== HTD2 Hydroxyacyl-thioester dehydratase type 2, mitochondrial, Homo sapiens [P86397] ==

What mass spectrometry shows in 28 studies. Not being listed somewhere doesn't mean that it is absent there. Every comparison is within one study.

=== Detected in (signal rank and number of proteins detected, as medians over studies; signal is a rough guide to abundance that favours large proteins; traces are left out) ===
- iPSC-derived dopaminergic neurons — rank 2600 of 8800 (1 study)
- myocardium — rank 2600 of 6000 (1 study)
- skin tumor — rank 3400 of 6500 (1 study)
- AMO-1 cells — rank 3300 of 5300 (1 study)
- left ventricle — rank 3200 of 5000 (1 study)
- SW1463 cells — rank 4400 of 8600 (1 study)
- right atrium — rank 3500 of 5300 (1 study)
- left atrium — rank 3500 of 5300 (1 study)
- NCI-H929 cells — rank 4500 of 8500 (1 study)
- JJN-3 cells — rank 4600 of 8400 (1 study)
- PANC-1 cells — rank 4700 of 8400 (1 study)
- HEK293T cells — rank 4800 of 7400 (2 studies, 4300 to 5200)
- prefrontal cortex — rank 5200 of 8500 (1 study)
- MM.1S cells — rank 4800 of 6800 (2 studies, 3700 to 5800)
- U2OS cells — rank 5400 of 8000 (1 study)
- HEK293 cells — rank 5400 of 7700 (1 study)
- lymphoma cell lines — rank 6200 of 9100 (1 study)
- prostate cancer cells — rank 6400 of 9600 (1 study)
- Merkel cell carcinoma xenograft tumor (Homo sapiens with Mus musculus) — rank 7000 of 11000 (1 study)

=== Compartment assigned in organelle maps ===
- nucleus (UniProt gives mitochondrion) — NCI-H1568 cells, NCI-H727 cells
- mitochondrion — NCI-H1975 cells, HEK293 cells

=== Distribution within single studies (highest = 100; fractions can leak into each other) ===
- HCC1599 cells 100, BT-549 cells 79, MDA-MB-231 cells 72, MDA-MB-453 cells 72, down to MDA-MB-468 cells 37

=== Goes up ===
- CT5-3hTERT cancer-associated fibroblast spheroids; omipalisib vs DMSO: 3.6× (n=3)
- mitochondria isolated from human HEK293 cells; YME1L siRNA vs control siRNA, in wild type: 1.9× (n=3)
- H9 human embryonic stem cells differentiating into induced neurons by NGN2 induction; day 4 vs day 0 of neuronal differentiation: 1.5× (n=2)
- H9 human embryonic stem cells differentiating into induced neurons by NGN2 induction; day 6 vs day 0 of neuronal differentiation: 1.9× (n=2)
- H9 human embryonic stem cells differentiating into induced neurons by NGN2 induction; day 8 vs day 0 of neuronal differentiation: 1.9× (n=2)
- H9 human embryonic stem cells differentiating into induced neurons by NGN2 induction; day 10 vs day 0 of neuronal differentiation: 2.2× (n=2)
- H9 human embryonic stem cells differentiating into induced neurons by NGN2 induction; day 12 vs day 0 of neuronal differentiation: 2× (n=2)
- human Ff-I01 iPSCs differentiated into hepatocyte-like cells in 2D culture; day 7 of differentiation vs day 0 iPSCs: 2× (n=3)
- human Ff-I01 iPSCs differentiated into hepatocyte-like cells in 2D culture; day 9 of differentiation vs day 0 iPSCs: 2.1× (n=3)
- human Ff-I01 iPSCs differentiated into hepatocyte-like cells in 2D culture; day 11 of differentiation vs day 0 iPSCs: 3.1× (n=3)
- human Ff-I01 iPSCs differentiated into hepatocyte-like cells in 2D culture; day 13 of differentiation vs day 0 iPSCs: 4× (n=3); this study has 2 more such comparisons
- human LNCaP cells; compound T (48 h) vs DMSO: 2.3× (n=3)
- human ReNcell neural stem cells differentiated into neurons; day 8 vs day 0 of neuronal induction, 3D culture: 1.4× (n=2)
- in vitro differentiated human SGBS adipocytes; 10 µM TBBPS vs DMSO (4 days): 1.7× (n=4)
- in vitro differentiated human SGBS adipocytes; 10 µM TCBPA vs DMSO (4 days): 1.7× (n=4)
- in vitro differentiated human SGBS adipocytes; 10 µM TBBPS vs DMSO (8 days): 1.8× (n=4)
- in vitro differentiated human SGBS adipocytes; 10 µM TCBPA vs DMSO (8 days): 1.6× (n=4)
- in vitro differentiated human SGBS adipocytes; 10 µM TCBPS vs DMSO (8 days): 1.8× (n=4)
- human SH-SY5Y neuroblastoma cells; differentiation for 10 days vs undifferentiated, wild type: quantified only in WT differentiated 10 (n=3)